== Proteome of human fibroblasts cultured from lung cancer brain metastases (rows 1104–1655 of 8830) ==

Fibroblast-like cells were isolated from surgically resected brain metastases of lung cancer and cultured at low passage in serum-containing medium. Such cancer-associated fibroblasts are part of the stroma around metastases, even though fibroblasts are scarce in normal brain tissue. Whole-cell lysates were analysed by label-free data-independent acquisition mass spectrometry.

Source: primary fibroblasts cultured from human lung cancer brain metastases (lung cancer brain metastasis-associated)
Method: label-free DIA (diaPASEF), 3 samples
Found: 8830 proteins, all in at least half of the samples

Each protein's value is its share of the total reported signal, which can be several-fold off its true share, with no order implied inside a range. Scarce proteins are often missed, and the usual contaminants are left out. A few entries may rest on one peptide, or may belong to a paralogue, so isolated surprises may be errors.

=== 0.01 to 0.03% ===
Multidrug resistance-associated protein 1 (ABCC1); ATP-binding cassette sub-family D member 3 (ABCD3); ATP-binding cassette sub-family E member 1 (ABCE1); ATP-binding cassette sub-family F member 1 (ABCF1); Lysophosphatidylserine lipase ABHD12 (ABHD12); Abl interactor 1 (ABI1); 3-ketoacyl-CoA thiolase, mitochondrial (ACAA2); Acyl-coenzyme A thioesterase 1 (ACOT1); Peroxisomal acyl-coenzyme A oxidase 3 (ACOX3); Low molecular weight phosphotyrosine protein phosphatase (ACP1); Actin, alpha skeletal muscle (ACTA1); Adenosine deaminase (ADA); Gamma-adducin (ADD3); Acireductone dioxygenase (ADI1); Adenosine kinase (ADK); Proteasomal ubiquitin receptor ADRM1 (ADRM1); Adenylosuccinate lyase (ADSL); Adenylosuccinate synthetase isozyme 2 (ADSS2); Mitochondrial inner membrane m-AAA protease component AFG3L2 (AFG3L2); Activator of 90 kDa heat shock protein ATPase homolog 1 (AHSA1); AH receptor-interacting protein (AIP); Adenylate kinase 2, mitochondrial (AK2); Adenylate kinase isoenzyme 5 (AK5); Aldo-keto reductase family 1 member B10 (AKR1B10); Mitochondrial 10-formyltetrahydrofolate dehydrogenase (ALDH1L2); Delta-1-pyrroline-5-carboxylate dehydrogenase, mitochondrial (ALDH4A1).
Methylmalonate-semialdehyde/malonate-semialdehyde dehydrogenase [acylating], mitochondrial (ALDH6A1); THO complex subunit 4 (ALYREF); Anaphase-promoting complex subunit 2 (ANAPC2); Serine/threonine-protein phosphatase 6 regulatory ankyrin repeat subunit C (ANKRD52); Anoctamin-10 (ANO10); Acidic leucine-rich nuclear phosphoprotein 32 family member B (ANP32B); AP-1 complex subunit gamma-1 (AP1G1); AP-1 complex subunit mu-1 (AP1M1); AP-2 complex subunit alpha-2 (AP2A2); AP-2 complex subunit sigma (AP2S1); AP-3 complex subunit beta-1 (AP3B1); AP-3 complex subunit mu-1 (AP3M1); Apolipoprotein E (APOE); Arf-GAP with Rho-GAP domain, ANK repeat and PH domain-containing protein 1 (ARAP1); ADP-ribosylation factor 5 (ARF5); ADP-ribosylation factor GTPase-activating protein 3 (ARFGAP3); ADP-ribosylation factor-like protein 2 (ARL2); LisH domain-containing protein ARMC9 (ARMC9); Armadillo repeat-containing X-linked protein 3 (ARMCX3); Damage-control phosphatase ARMT1 (ARMT1); Aryl hydrocarbon receptor nuclear translocator 2 (ARNT2); Actin-related protein 2/3 complex subunit 5-like protein (ARPC5L); ATPase family AAA domain-containing protein 3A (ATAD3A); Copper transport protein ATOX1 (ATOX1); Endoplasmic reticulum transmembrane helix translocase (ATP13A1); Polyamine-transporting ATPase 13A2 (ATP13A2).
ATP synthase F(0) complex subunit j, mitochondrial (ATP5MJ); V-type proton ATPase subunit S1 (ATP6AP1); Renin receptor (ATP6AP2); V-type proton ATPase subunit F (ATP6V1F); Branched-chain-amino-acid aminotransferase, mitochondrial (BCAT2); Protein bicaudal D homolog 2 (BICD2); BolA-like protein 2 (BOLA2); 3'(2'),5'-bisphosphate nucleotidase 1 (BPNT1); BRO1 domain-containing protein BROX (BROX); Ester hydrolase C11orf54 (C11orf54); C2 domain-containing protein 5 (C2CD5); Voltage-dependent calcium channel subunit alpha-2/delta-1 (CACNA2D1); Calcium homeostasis modulator protein 5 (CALHM5); Calpain small subunit 2 (CAPNS2); Caprin-1 (CAPRIN1); Calcium-regulated heat-stable protein 1 (CARHSP1); Capping protein, Arp2/3 and myosin-I linker protein 2 (CARMIL2); Catalase (CAT); Carbonyl reductase [NADPH] 3 (CBR3); CCN family member 1 (CCN1); CCN family member 2 (CCN2); Cell cycle progression protein 1 (CCPG1); CD276 antigen (CD276); Leukocyte surface antigen CD47 (CD47); CD82 antigen (CD82); Cdc42 effector protein 1 (CDC42EP1).
Cadherin-11 (CDH11); Cadherin-13 (CDH13); CDP-diacylglycerol--inositol 3-phosphatidyltransferase (CDIPT); Protein CDV3 homolog (CDV3); Cell migration-inducing and hyaluronan-binding protein (CEMIP); MICOS complex subunit MIC19 (CHCHD3); Chitinase domain-containing protein 1 (CHID1); Charged multivesicular body protein 2a (CHMP2A); Calcineurin B homologous protein 1 (CHP1); Chromatin accessibility complex protein 1 (CHRAC1); Cold-inducible RNA-binding protein (CIRBP); CAP-Gly domain-containing linker protein 1 (CLIP1); Carboxymethylenebutenolidase homolog (CMBL); CCHC-type zinc finger nucleic acid binding protein (CNBP); Calponin-1 (CNN1); CCR4-NOT transcription complex subunit 3 (CNOT3); Bifunctional coenzyme A synthase (COASY); Conserved oligomeric Golgi complex subunit 1 (COG1); Collagen alpha-1(XII) chain (COL12A1); Collagen alpha-1(III) chain (COL3A1); Collagen alpha-1(VIII) chain (COL8A1); COMM domain-containing protein 10 (COMMD10); COP9 signalosome complex subunit 2 (COPS2); COP9 signalosome complex subunit 4 (COPS4); COP9 signalosome complex subunit 5 (COPS5); COP9 signalosome complex subunit 8 (COPS8).
Cytochrome c oxidase subunit 6B1 (COX6B1); Cytochrome c oxidase subunit 6C (COX6C); Copine-3 (CPNE3); Copine-8 (CPNE8); Oxygen-dependent coproporphyrinogen-III oxidase, mitochondrial (CPOX); Carnitine O-acetyltransferase (CRAT); Crk-like protein (CRKL); Cold shock domain-containing protein E1 (CSDE1); Tyrosine-protein kinase CSK (CSK); Chondroitin sulfate proteoglycan 4 (CSPG4); C-terminal-binding protein 1 (CTBP1); CTP synthase 1 (CTPS1); Cytochrome b5 type B (CYB5B); Cytochrome c1, heme protein, mitochondrial (CYC1); Cytoplasmic FMR1-interacting protein 1 (CYFIP1); Decorin (DCN); DDRGK domain-containing protein 1 (DDRGK1); Probable ATP-dependent RNA helicase DDX6 (DDX6); C-myc promoter-binding protein (DENND4A); Delta(24)-sterol reductase (DHCR24); Diablo IAP-binding mitochondrial protein (DIABLO); DnaJ homolog subfamily A member 1 (DNAJA1); DnaJ homolog subfamily A member 2 (DNAJA2); DnaJ homolog subfamily B member 1 (DNAJB1); DnaJ homolog subfamily B member 11 (DNAJB11); DnaJ homolog subfamily B member 4 (DNAJB4).
DnaJ homolog subfamily C member 13 (DNAJC13); Aspartyl aminopeptidase (DNPEP); Dolichol-phosphate mannosyltransferase subunit 1 (DPM1); Dipeptidyl peptidase 4 (DPP4); Dipeptidyl peptidase 2 (DPP7); Dihydropyrimidinase-related protein 4 (DPYSL4); Developmentally-regulated GTP-binding protein 2 (DRG2); Desmoplakin (DSP); Thymidylate kinase (DTYMK); Cytoplasmic dynein 2 heavy chain 1 (DYNC2H1); Probable rRNA-processing protein EBP2 (EBNA1BP2); Endothelin-converting enzyme 1 (ECE1); Delta(3,5)-Delta(2,4)-dienoyl-CoA isomerase, mitochondrial (ECH1); Ethylmalonyl-CoA decarboxylase (ECHDC1); EF-hand domain-containing protein D2 (EFHD2); 116 kDa U5 small nuclear ribonucleoprotein component (EFTUD2); Epidermal growth factor receptor (EGFR); Eukaryotic translation initiation factor 1A, Y-chromosomal (EIF1AY); Eukaryotic translation initiation factor 2A (EIF2A); Eukaryotic translation initiation factor 2 subunit 2 (EIF2S2); Eukaryotic translation initiation factor 3 subunit D (EIF3D); Eukaryotic translation initiation factor 3 subunit E (EIF3E); Eukaryotic translation initiation factor 3 subunit G (EIF3G); Eukaryotic translation initiation factor 3 subunit H (EIF3H); Eukaryotic translation initiation factor 3 subunit J (EIF3J); Eukaryotic translation initiation factor 3 subunit K (EIF3K).
Eukaryotic translation initiation factor 4 gamma 1 (EIF4G1); Eukaryotic translation initiation factor 4 gamma 2 (EIF4G2); Eukaryotic translation initiation factor 5 (EIF5); Eukaryotic translation initiation factor 5B (EIF5B); Engulfment and cell motility protein 2 (ELMO2); Elongin-C (ELOC); ER membrane protein complex subunit 1 (EMC1); Protein enabled homolog (ENAH); Endonuclease domain-containing 1 protein (ENDOD1); Epsin-1 (EPN1); Epidermal growth factor receptor substrate 15 (EPS15); Epidermal growth factor receptor kinase substrate 8-like protein 2 (EPS8L2); Endoplasmic reticulum aminopeptidase 1 (ERAP1); Erlin-1 (ERLIN1); ERO1-like protein alpha (ERO1A); Endoplasmic reticulum resident protein 44 (ERP44); Electron transfer flavoprotein-ubiquinone oxidoreductase, mitochondrial (ETFDH); EVI5-like protein (EVI5L); Exocyst complex component 2 (EXOC2); Exocyst complex component 4 (EXOC4); Exocyst complex component 5 (EXOC5); Ezrin (EZR); Fatty acid-binding protein 5 (FABP5); Fumarylacetoacetase (FAH); Oxaloacetate tautomerase FAHD2A, mitochondrial (FAHD2A); Constitutive coactivator of PPAR-gamma-like protein 1 (FAM120A).
Protein FAM162A (FAM162A); Protein FAM50A (FAM50A); Protein FAM98A (FAM98A); FERM, ARHGEF and pleckstrin domain-containing protein 1 (FARP1); Phenylalanine--tRNA ligase beta subunit (FARSB); Ubiquitin-like FUBI-ribosomal protein eS30 fusion protein (FAU); Fibrillin-1 (FBN1); Fermitin family homolog 1 (FERMT1); Peptidyl-prolyl cis-trans isomerase FKBP3 (FKBP3); Peptidyl-prolyl cis-trans isomerase FKBP4 (FKBP4); Protein flightless-1 homolog (FLII); Flotillin-1 (FLOT1); Flotillin-2 (FLOT2); Formin-like protein 2 (FMNL2); Follistatin-related protein 1 (FSTL1); Far upstream element-binding protein 1 (FUBP1); Gamma-aminobutyric acid receptor-associated protein-like 2 (GABARAPL2); Trifunctional purine biosynthetic protein adenosine-3 (GART); Glutamine amidotransferase-like class 1 domain-containing protein 3, mitochondrial (GATD3); Golgi-specific brefeldin A-resistance guanine nucleotide exchange factor 1 (GBF1); Guanylate-binding protein 1 (GBP1); Growth/differentiation factor 15 (GDF15); Glutamine--fructose-6-phosphate aminotransferase [isomerizing] 1 (GFPT1); GDP-L-fucose synthase (GFUS); Gap junction alpha-1 protein (GJA1); Golgi apparatus protein 1 (GLG1).
Glutaredoxin-3 (GLRX3); Ganglioside GM2 activator (GM2A); GMP reductase 2 (GMPR2); Guanine nucleotide-binding protein G(q) subunit alpha (GNAQ); Guanine nucleotide-binding protein subunit beta-4 (GNB4); Golgin subfamily B member 1 (GOLGB1); Vesicle transport protein GOT1B (GOLT1B); Phospholipid hydroperoxide glutathione peroxidase GPX4 (GPX4); Probable glutathione peroxidase 8 (GPX8); Gasdermin-E (GSDME); Eukaryotic peptide chain release factor GTP-binding subunit ERF3A (GSPT1); Glutathione S-transferase Mu 2 (GSTM2); Very-long-chain (3R)-3-hydroxyacyl-CoA dehydratase 2 (HACD2); Hydroxyacyl-coenzyme A dehydrogenase, mitochondrial (HADH); Histidine--tRNA ligase, cytoplasmic (HARS1); Hepatoma-derived growth factor-related protein 2 (HDGFL2); Heme-binding protein 1 (HEBP1); 3-hydroxyisobutyryl-CoA hydrolase, mitochondrial (HIBCH); HIG1 domain family member 2A, mitochondrial (HIGD2A); Hexokinase HKDC1 (HKDC1); HLA class I histocompatibility antigen, C alpha chain (HLA-C); Heterogeneous nuclear ribonucleoprotein A0 (HNRNPA0); Heterogeneous nuclear ribonucleoprotein U-like protein 1 (HNRNPUL1); Hypoxanthine-guanine phosphoribosyltransferase (HPRT1); Putative heat shock protein HSP 90-beta 4 (HSP90AB4P); Isoamyl acetate-hydrolyzing esterase 1 homolog (IAH1).
Isocitrate dehydrogenase [NAD] subunit alpha, mitochondrial (IDH3A); Isopentenyl-diphosphate Delta-isomerase 1 (IDI1); Gamma-interferon-inducible protein 16 (IFI16); Inhibitor of nuclear factor kappa-B kinase-interacting protein (IKBIP); 2-hydroxyacyl-CoA lyase 2 (ILVBL); Inosine-5'-monophosphate dehydrogenase 2 (IMPDH2); Importin-4 (IPO4); Immunity-related GTPase family Q protein (IRGQ); Ubiquitin-like protein ISG15 (ISG15); Immunoglobulin superfamily containing leucine-rich repeat protein (ISLR); Isochorismatase domain-containing protein 2 (ISOC2); Integrin alpha-2 (ITGA2); Integrin beta-5 (ITGB5); Isovaleryl-CoA dehydrogenase, mitochondrial (IVD); Lysine--tRNA ligase (KARS1); BTB/POZ domain-containing protein KCTD12 (KCTD12); KH domain-containing, RNA-binding, signal transduction-associated protein 1 (KHDRBS1); Keratin, type I cytoskeletal 20 (KRT20); Trans-3-hydroxy-L-proline dehydratase (L3HYPDH); Endoribonuclease LACTB2 (LACTB2); Laminin subunit gamma-1 (LAMC1); Glutathione S-transferase LANCL1 (LANCL1); La-related protein 1 (LARP1); LEM domain-containing protein 2 (LEMD2); Mitochondrial proton/calcium exchanger protein (LETM1); LIM and senescent cell antigen-like-containing domain protein 1 (LIMS1).
Vesicular integral-membrane protein VIP36 (LMAN2); LIM and cysteine-rich domains protein 1 (LMCD1); Lamin-B2 (LMNB2); Leiomodin-1 (LMOD1); Leucyl-cystinyl aminopeptidase (LNPEP); Endoplasmic reticulum junction formation protein lunapark (LNPK); U6 snRNA-associated Sm-like protein LSm4 (LSM4); Lanosterol synthase (LSS); Acyl-protein thioesterase 2 (LYPLA2); Melanoma-associated antigen D2 (MAGED2); Lysosomal alpha-mannosidase (MAN2B1); Dual specificity mitogen-activated protein kinase kinase 1 (MAP2K1); Mitogen-activated protein kinase kinase kinase kinase 3 (MAP4K3); N6-Methyl-AMP deaminase (MAPDA); S-adenosylmethionine synthase isoform type-2 (MAT2A); Methionine adenosyltransferase 2 subunit beta (MAT2B); Mitochondrial antiviral-signaling protein (MAVS); Membrane-bound acylglycerophosphatidylinositol O-acyltransferase MBOAT7 (MBOAT7); NADP-dependent malic enzyme (ME1); Protein MEMO1 (MEMO1); LRP chaperone MESD (MESD); Mitochondrial fission factor (MFF); Major facilitator superfamily domain-containing protein 10 (MFSD10); [F-actin]-monooxygenase MICAL1 (MICAL1); Corrinoid adenosyltransferase MMAB (MMAB); Neprilysin (MME).
MOB-like protein phocein (MOB4); DBH-like monooxygenase protein 1 (MOXD1); Mitochondrial pyruvate carrier 2 (MPC2); Myosin phosphatase Rho-interacting protein (MPRIP); Mas-related G-protein coupled receptor member F (MRGPRF); Large ribosomal subunit protein bL12m (MRPL12); Small ribosomal subunit protein uS9m (MRPS9); Protein misato homolog 1 (MSTO1); Myotrophin (MTPN); Myeloid differentiation primary response protein MyD88 (MYD88); MYG1 exonuclease (MYG1); Myosin-13 (MYH13); Alpha-N-acetylglucosaminidase (NAGLU); Nicotinamide phosphoribosyltransferase (NAMPT); Gamma-soluble NSF attachment protein (NAPG); Neurochondrin (NCDN); NEDD4 family-interacting protein 1 (NDFIP1); Protein NDRG1 (NDRG1); NADH dehydrogenase [ubiquinone] 1 alpha subcomplex subunit 10, mitochondrial (NDUFA10); NADH dehydrogenase [ubiquinone] 1 alpha subcomplex subunit 5 (NDUFA5); Acyl carrier protein, mitochondrial (NDUFAB1); NADH dehydrogenase [ubiquinone] 1 beta subcomplex subunit 10 (NDUFB10); NADH dehydrogenase [ubiquinone] iron-sulfur protein 4, mitochondrial (NDUFS4); NADH dehydrogenase [ubiquinone] iron-sulfur protein 8, mitochondrial (NDUFS8); Nestin (NES); Sialidase-1 (NEU1).
Na(+)/H(+) exchange regulatory cofactor NHE-RF1 (NHERF1); Protein NipSnap homolog 1 (NIPSNAP1); Nicotinamide N-methyltransferase (NNMT); Nucleolar protein 11 (NOL11); Nucleolar protein 56 (NOP56); Nucleolar protein 58 (NOP58); Nuclear protein localization protein 4 homolog (NPLOC4); Ribosyldihydronicotinamide dehydrogenase [quinone] (NQO2); NSFL1 cofactor p47 (NSFL1C); Cleavage and polyadenylation specificity factor subunit 5 (NUDT21); ADP-sugar pyrophosphatase (NUDT5); Nuclear pore glycoprotein p62 (NUP62); Nuclear pore complex protein Nup93 (NUP93); Oxysterol-binding protein 1 (OSBP); Oxysterol-binding protein-related protein 8 (OSBPL8); Osteoclast-stimulating factor 1 (OSTF1); Ubiquitin thioesterase OTUB1 (OTUB1); Serine/threonine-protein kinase OSR1 (OXSR1); Prolyl 4-hydroxylase subunit alpha-2 (P4HA2); Platelet-activating factor acetylhydrolase IB subunit alpha1 (PAFAH1B3); Paralemmin-1 (PALM); Palmdelphin (PALMD); Poly [ADP-ribose] polymerase 1 (PARP1); PRKC apoptosis WT1 regulator protein (PAWR); Pyruvate carboxylase, mitochondrial (PC); Phosphoenolpyruvate carboxykinase [GTP], mitochondrial (PCK2).
Programmed cell death protein 4 (PDCD4); Programmed cell death protein 5 (PDCD5); Programmed cell death protein 6 (PDCD6); Dual specificity calcium/calmodulin-dependent 3',5'-cyclic nucleotide phosphodiesterase 1A (PDE1A); Proline-, glutamic acid- and leucine-rich protein 1 (PELP1); Peroxisomal membrane protein 11B (PEX11B); Prefoldin subunit 2 (PFDN2); Prefoldin subunit 6 (PFDN6); Phosphoglucomutase-1 (PGM1); Glucose 1,6-bisphosphate synthase (PGM2L1); Phosphatidylinositol 4-kinase alpha (PI4KA); Peptidyl-prolyl cis-trans isomerase NIMA-interacting 1 (PIN1); Phosphatidylinositol 5-phosphate 4-kinase type-2 gamma (PIP4K2C); Type 1 phosphatidylinositol 4,5-bisphosphate 4-phosphatase (PIP4P1); Serine/threonine-protein kinase N2 (PKN2); Phospholipase A-2-activating protein (PLAA); Procollagen-lysine,2-oxoglutarate 5-dioxygenase 2 (PLOD2); Multifunctional procollagen lysine hydroxylase and glycosyltransferase LH3 (PLOD3); Phospholipid phosphatase 1 (PLPP1); Phospholipid phosphatase 3 (PLPP3); Protein PML (PML); Podocalyxin (PODXL); GDP-fucose protein O-fucosyltransferase 1 (POFUT1); Protein O-glucosyltransferase 3 (POGLUT3); NADPH--cytochrome P450 reductase (POR); Liprin-beta-1 (PPFIBP1).
Peptidyl-prolyl cis-trans isomerase A-like 4C (PPIAL4C/PPIAL4G); Peptidyl-prolyl cis-trans isomerase C (PPIC); Serine/threonine-protein phosphatase PP1-beta catalytic subunit (PPP1CB); Protein phosphatase 1 regulatory subunit 12A (PPP1R12A); Protein phosphatase 1 regulatory subunit 14B (PPP1R14B); Serine/threonine-protein phosphatase 2A 56 kDa regulatory subunit delta isoform (PPP2R5D); Serine/threonine-protein phosphatase 2B catalytic subunit beta isoform (PPP3CB); PRA1 family protein 2 (PRAF2); Phosphatidylinositol 3,4,5-trisphosphate-dependent Rac exchanger 1 protein (PREX1); cAMP-dependent protein kinase catalytic subunit alpha (PRKACA); cAMP-dependent protein kinase catalytic subunit beta (PRKACB); cAMP-dependent protein kinase type II-beta regulatory subunit (PRKAR2B); Pre-mRNA-processing factor 6 (PRPF6); Proteasome subunit beta type-6 (PSMB6); 26S proteasome non-ATPase regulatory subunit 13 (PSMD13); 26S proteasome non-ATPase regulatory subunit 14 (PSMD14); 26S proteasome non-ATPase regulatory subunit 4 (PSMD4); 26S proteasome non-ATPase regulatory subunit 7 (PSMD7); 26S proteasome non-ATPase regulatory subunit 8 (PSMD8); Proteasome activator complex subunit 2 (PSME2); Prostaglandin-H2 D-isomerase (PTGDS); Prostaglandin E synthase (PTGES); Prostaglandin reductase 1 (PTGR1); Inactive tyrosine-protein kinase 7 (PTK7); Prothymosin alpha (PTMA); Parathymosin (PTMS).
Tyrosine-protein phosphatase non-receptor type 23 (PTPN23); Transcriptional regulator protein Pur-beta (PURB); tRNA pseudouridine synthase-like 1 (PUSL1); Glycogen phosphorylase, liver form (PYGL); Dihydropteridine reductase (QDPR); Ras-related protein Rab-18 (RAB18); Ras-related protein Rab-23 (RAB23); Ras-related protein Rab-8A (RAB8A); Ankycorbin (RAI14); Ran GTPase-activating protein 1 (RANGAP1); Ras-related protein Rap-2b (RAP2B); Histone-binding protein RBBP4 (RBBP4); RNA-binding protein 12 (RBM12); RNA-binding protein 14 (RBM14); E3 ubiquitin-protein ligase RBX1 (RBX1); Reticulocalbin-2 (RCN2); Reticulocalbin-3 (RCN3); Reversion-inducing cysteine-rich protein with Kazal motifs (RECK); Protein RER1 (RER1); All-trans-retinol 13,14-reductase (RETSAT); Raftlin (RFTN1); Rho-related GTP-binding protein RhoG (RHOG); Regulator of microtubule dynamics protein 3 (RMDN3); Rho-associated protein kinase 2 (ROCK2); Ras-related GTP-binding protein D (RRAGD); Ribosomal L1 domain-containing protein 1 (RSL1D1).
Reticulon-1 (RTN1); Reticulon-3 (RTN3); Phosphatidylinositol-3-phosphatase SAC1 (SACM1L); SUMO-activating enzyme subunit 1 (SAE1); Sorting and assembly machinery component 50 homolog (SAMM50); Myotubularin-related protein 13 (SBF2); Retinoid-inducible serine carboxypeptidase (SCPEP1); Secernin-1 (SCRN1); Protein transport protein Sec24D (SEC24D); Protein transport protein Sec61 subunit alpha isoform 1 (SEC61A1); Protein transport protein Sec61 subunit beta (SEC61B); Methanethiol oxidase (SELENBP1); Selenide, water dikinase 1 (SEPHS1); Serine incorporator 1 (SERINC1); Serpin B9 (SERPINB9); Glia-derived nexin (SERPINE2); Splicing factor 1 (SF1); Splicing factor 3A subunit 1 (SF3A1); Splicing factor 3B subunit 1 (SF3B1); Splicing factor 3B subunit 2 (SF3B2); Splicing factor 3B subunit 3 (SF3B3); Sideroflexin-3 (SFXN3); Endophilin-A2 (SH3GL1); SH3 domain-containing kinase-binding protein 1 (SH3KBP1); Shiftless antiviral inhibitor of ribosomal frameshifting protein (SHFL); Superkiller complex protein 2 (SKIC2).
Solute carrier family 12 member 4 (SLC12A4); Sialin (SLC17A5); Electrogenic aspartate/glutamate antiporter SLC25A12, mitochondrial (SLC25A12); Mitochondrial adenyl nucleotide antiporter SLC25A24 (SLC25A24); Mothers against decapentaplegic homolog 1 (SMAD1); Sphingomyelin phosphodiesterase (SMPD1); Synaptosomal-associated protein 23 (SNAP23); U5 small nuclear ribonucleoprotein 200 kDa helicase (SNRNP200); Small nuclear ribonucleoprotein Sm D2 (SNRPD2); Small nuclear ribonucleoprotein F (SNRPF); Putative small nuclear ribonucleoprotein G-like protein 15 (SNRPGP15/SNRPG); NHP2-like protein 1 (SNU13); Sorting nexin-12 (SNX12); Sorting nexin-17 (SNX17); Sorting nexin-18 (SNX18); Sorting nexin-2 (SNX2); C-Jun-amino-terminal kinase-interacting protein 4 (SPAG9); Spartin (SPART); Maspardin (SPG21); Serine palmitoyltransferase 1 (SPTLC1); Sorcin (SRI); Signal recognition particle subunit SRP68 (SRP68); Signal recognition particle subunit SRP72 (SRP72); Signal recognition particle 9 kDa protein (SRP9); Signal recognition particle receptor subunit beta (SRPRB); Serrate RNA effector molecule homolog (SRRT).
Serine/arginine-rich splicing factor 6 (SRSF6); Serine/arginine-rich splicing factor 7 (SRSF7); Serine/arginine-rich splicing factor 9 (SRSF9); Single-stranded DNA-binding protein, mitochondrial (SSBP1); Signal transducer and activator of transcription 3 (STAT3); Stromal interaction molecule 1 (STIM1); Stimulator of interferon genes protein (STING1); Serine/threonine-protein kinase 24 (STK24); Dolichyl-diphosphooligosaccharide--protein glycosyltransferase subunit STT3B (STT3B); Syntaxin-12 (STX12); Syntaxin-binding protein 1 (STXBP1); Syntaxin-binding protein 3 (STXBP3); Succinate--CoA ligase [ADP-forming] subunit beta, mitochondrial (SUCLA2); Succinate--CoA ligase [ADP/GDP-forming] subunit alpha, mitochondrial (SUCLG1); Succinate--CoA ligase [GDP-forming] subunit beta, mitochondrial (SUCLG2); Synemin (SYNM); Tapasin (TAPBP); TAR DNA-binding protein 43 (TARDBP); Tax1-binding protein 3 (TAX1BP3); Tubulin-folding cofactor B (TBCB); Tubulin-specific chaperone D (TBCD); Testin (TES); Transforming growth factor beta-1-induced transcript 1 protein (TGFB1I1); Transforming growth factor-beta-induced protein ig-h3 (TGFBI); Mitochondrial import inner membrane translocase subunit TIM44 (TIMM44); Metalloproteinase inhibitor 3 (TIMP3).
TIP41-like protein (TIPRL); Transmembrane 9 superfamily member 3 (TM9SF3); Transmembrane emp24 domain-containing protein 5 (TMED5); Transmembrane emp24 domain-containing protein 7 (TMED7); Transmembrane protein 106B (TMEM106B); Transmembrane protein 33 (TMEM33); Lamina-associated polypeptide 2, isoform alpha (TMPO); Thioredoxin-related transmembrane protein 1 (TMX1); 182 kDa tankyrase-1-binding protein (TNKS1BP1); Mitochondrial import receptor subunit TOM6 homolog (TOMM6); Mitochondrial import receptor subunit TOM70 (TOMM70); Quinone oxidoreductase PIG3 (TP53I3); Tripeptidyl-peptidase 1 (TPP1); Tripeptidyl-peptidase 2 (TPP2); Nucleoprotein TPR (TPR); E3 ubiquitin/ISG15 ligase TRIM25 (TRIM25); TRIO and F-actin-binding protein (TRIOBP); Thyroid receptor-interacting protein 6 (TRIP6); Translin (TSN); Tetraspanin-3 (TSPAN3); Tetraspanin-6 (TSPAN6); Tubulin--tyrosine ligase-like protein 12 (TTLL12); Tubulin alpha-8 chain (TUBA8); Twinfilin-2 (TWF2); Thioredoxin domain-containing protein 12 (TXNDC12); Thioredoxin-like protein 1 (TXNL1).
Uveal autoantigen with coiled-coil domains and ankyrin repeats (UACA); SUMO-activating enzyme subunit 2 (UBA2); Ubiquitin-like modifier-activating enzyme 6 (UBA6); Ubiquitin-like modifier-activating enzyme 7 (UBA7); Ubiquitin-associated protein 2-like (UBAP2L); Ubiquitin-conjugating enzyme E2 D2 (UBE2D2); SUMO-conjugating enzyme UBC9 (UBE2I); NEDD8-conjugating enzyme Ubc12 (UBE2M); Ubiquitin-conjugating enzyme E2 Z (UBE2Z); E3 ubiquitin-protein ligase UBR4 (UBR4); UBX domain-containing protein 1 (UBXN1); UBX domain-containing protein 4 (UBXN4); Ubiquitin carboxyl-terminal hydrolase isozyme L3 (UCHL3); E3 UFM1-protein ligase 1 (UFL1); Uridine 5'-monophosphate synthase (UMPS); Protein unc-45 homolog A (UNC45A); Cytochrome b-c1 complex subunit 7 (UQCRB); Ubiquitin carboxyl-terminal hydrolase 9X (USP9X); Utrophin (UTRN); Vesicle-associated membrane protein 7 (VAMP7); Vesicle-associated membrane protein-associated protein B/C (VAPB); Intermembrane lipid transfer protein VPS13C (VPS13C); Vacuolar protein sorting-associated protein 16 homolog (VPS16); Vacuolar protein sorting-associated protein 33A (VPS33A); Vacuolar protein sorting-associated protein 4B (VPS4B); Vacuolar protein sorting-associated protein 53 homolog (VPS53).
WD repeat and FYVE domain-containing protein 1 (WDFY1); Exportin-1 (XPO1); Protein YIPF5 (YIPF5); Synaptobrevin homolog YKT6 (YKT6); CAAX prenyl protease 1 homolog (ZMPSTE24); Zinc finger protein 592 (ZNF592).